sub1a – Activated RNA polymerase II transcriptional coactivator p15 in Danio rerio

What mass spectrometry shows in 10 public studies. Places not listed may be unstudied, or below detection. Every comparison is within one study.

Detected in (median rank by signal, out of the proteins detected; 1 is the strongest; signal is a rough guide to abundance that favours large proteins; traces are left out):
* PAC2 cells  #330 of 6400 (1 study)
* testis  #200 of 1100 (1 study)
* endothelial cells  #290 of 2000 (1 study)
* sperm  #520 of 4700 (1 study)
* embryo  #390 of 1500 (1 study)
* larva  #390 of 1300 (1 study)
* eye  #680 of 2700 (1 study)
* liver  #1300 of 5200 (1 study)
* atrium  #1500 of 5300 (1 study)
* ventricle  #1600 of 5000 (1 study)
* larval trunk  #2100 of 5700 (1 study)